## EIF4G1 (Eukaryotic translation initiation factor 4 gamma 1), Felis catus

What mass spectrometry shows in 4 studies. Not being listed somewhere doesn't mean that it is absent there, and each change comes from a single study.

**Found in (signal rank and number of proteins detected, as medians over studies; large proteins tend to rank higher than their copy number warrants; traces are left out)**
- blood serum [no. 480 of 1600 (1 study)]
- renal cortex [no. 620 of 2600 (1 study)]
- renal medulla [no. 820 of 2400 (1 study)]
- skeletal muscle [no. 840 of 2100 (1 study)]
- connective tissue [no. 900 of 1800 (1 study)]
- oocytes [no. 1800 of 3200 (1 study)]